Mus musculus Frmd3 FERM domain-containing protein 3 [Q8BHD4]

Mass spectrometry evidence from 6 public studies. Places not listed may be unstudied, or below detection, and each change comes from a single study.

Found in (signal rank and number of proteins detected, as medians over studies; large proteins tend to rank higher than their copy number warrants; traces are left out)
- urine — no. 1000 of 2000 (1 study)
- retina — no. 5100 of 7500 (2 studies)

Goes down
- 14-week-old vs 4-week-old females — sciatic nerve of C57BL/6J mice — 1.8-fold (n=3)
- proximal tubule megalin deletion vs Cre-negative control, before cardiac arrest and CPR — 24 h urine collections from adult LRP2(fl/fl);apoE-Cre mice — 3.2-fold (n=2)

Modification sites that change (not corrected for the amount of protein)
- S365+S368 phosphorylation (Q8BHD4): TrkC D240A;D242A knock-in vs wild type — cortex of 4-6 week-old mice — 1.5-fold higher (n=4)
- S415 phosphorylation (Q8BHD4): pilocarpine-induced status epilepticus vs mock treatment, both 24 h after, diazepam given to both — hippocampus of adult male C57BL/6N mice — 1.5-fold lower (n=4)